**LOC100911356 – G3V907_RAT Protein LOC100911356 in Rattus norvegicus**

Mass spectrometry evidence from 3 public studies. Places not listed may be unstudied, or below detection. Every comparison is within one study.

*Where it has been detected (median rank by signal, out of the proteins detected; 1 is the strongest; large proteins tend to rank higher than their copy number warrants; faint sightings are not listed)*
- astrocytes: no. 1700 of 3700 (1 study)
- cardiomyocytes: no. 2400 of 5500 (1 study)

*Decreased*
- membrane-enriched fraction of rat L6 myoblast cell line differentiated into myotubes | 7-day myotubes vs undifferentiated myoblasts | 2.1× (n=3)